## SAOUHSC_00742 (Ribonucleoside-diphosphate reductase), Staphylococcus aureus

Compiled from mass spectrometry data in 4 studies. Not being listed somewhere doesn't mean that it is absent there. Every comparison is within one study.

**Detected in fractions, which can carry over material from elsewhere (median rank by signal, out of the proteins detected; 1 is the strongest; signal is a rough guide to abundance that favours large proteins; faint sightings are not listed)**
- cultured cells, cell surface [#160 of 750 (1 study)]

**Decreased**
- monensin-resistant mutant 1 vs susceptible parent strain [Staphylococcus aureus USA300 JE2 strains grown in Mueller-Hinton broth]: 1.5x (n=2)
- monensin-resistant mutant 3 vs susceptible parent strain [Staphylococcus aureus USA300 JE2 strains grown in Mueller-Hinton broth]: 1.4x (n=2)
- 3.13 µM I16 vs DMSO, stationary phase [Staphylococcus aureus NCTC 8325 cultures in stationary growth phase]: 1.8x (n=3)

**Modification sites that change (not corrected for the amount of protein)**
- T174 phosphorylation (Q2G078): stp deletion vs wild type [Staphylococcus aureus cultures exposed to acidic DMEM]: 2.1x lower (n=4)
- T174 phosphorylation (Q2G078): stp deletion vs wild type, both at pH 5.5 [Staphylococcus aureus NCTC 8325 cells]: 2.1x lower (n=4)
- T174 phosphorylation (Q2G078): acidic pH 5.5 vs pH 7.4, wild type [Staphylococcus aureus NCTC 8325 cells]: 6.7x higher (n=4)
- Y3 phosphorylation (Q2G078): stp deletion vs wild type [Staphylococcus aureus cultures exposed to acidic DMEM]: 2.6x higher (n=4)